Title: Cyfip2 – Cytoplasmic FMR1-interacting protein in Rattus norvegicus

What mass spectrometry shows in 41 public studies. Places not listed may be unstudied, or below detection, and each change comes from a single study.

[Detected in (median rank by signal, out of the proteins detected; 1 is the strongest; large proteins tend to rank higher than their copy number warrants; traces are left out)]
- frontal cortex | #280 of 5800 (2 studies, 200 to 360)
- medial prefrontal cortex | #280 of 4500 (1 study)
- medial amygdala | #280 of 4500 (1 study)
- neocortex | #250 of 3300 (1 study)
- cerebellum molecular layer | #390 of 5100 (1 study)
- hippocampus | #370 of 4200 (10 studies, middle half 300 to 400)
- brain | #350 of 3300 (5 studies, 220 to 720)
- nucleus accumbens | #580 of 5900 (2 studies, 280 to 890)
- cerebellar white matter | #550 of 4900 (1 study)
- cerebral cortex | #570 of 3900 (1 study)
- cortical neurons | #540 of 3300 (2 studies, 450 to 630)
- neurointermediate lobe of pituitary | #980 of 7400 (2 studies, 700 to 1300)
- spinal cord | #1300 of 6700 (2 studies, 1100 to 1500)
- INS-1E cells | #1400 of 6300 (2 studies, 1200 to 1700)
- thymus | #1400 of 3800 (1 study)
- visual cortex | #1000 of 1900 (1 study)
- NR8383 cells | #1900 of 6000 (1 study)
- trigeminal ganglion | #1800 of 4800 (1 study)
- cultured neuronal cells | #2400 of 6300 (1 study)
- INS-1 cells | #2800 of 5000 (1 study)

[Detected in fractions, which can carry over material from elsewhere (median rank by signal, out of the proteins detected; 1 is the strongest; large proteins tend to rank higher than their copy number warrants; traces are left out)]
- frontal cortex, synaptosomes | #230 of 6700 (1 study)
- hippocampus, synaptosomes | #200 of 2100 (1 study)
- brain, synaptic vesicles | #260 of 2300 (2 studies, 240 to 270)
- striatum, membranes | #370 of 2400 (1 study)
- hippocampus, synaptoneurosomes | #630 of 3800 (1 study)
- INS-1E cells, cytoplasm | #970 of 6800 (1 study)
- INS-1E cells, membranes | #1900 of 9300 (1 study)

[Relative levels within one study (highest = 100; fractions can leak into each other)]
- fractions of INS-1E cells: cytoplasm 100, whole 41, membranes 32, nucleus 16

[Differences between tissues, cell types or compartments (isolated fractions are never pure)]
- Rattus norvegicus | brain vs liver | 5.6x higher (n=3)
- femoral bone tissue of rats | defect callus with scaffold vs contralateral bone, diabetic rats, 21 days | 1.6x lower (n=4)
- Rattus norvegicus INS-1E cells | cytoplasm vs total lysate | 1.9x higher (n=3)
- Rattus norvegicus INS-1E cells | membrane fraction vs total lysate | 1.6x lower (n=3)
- Rattus norvegicus INS-1E cells | nucleus vs total lysate | 2.5x lower (n=3)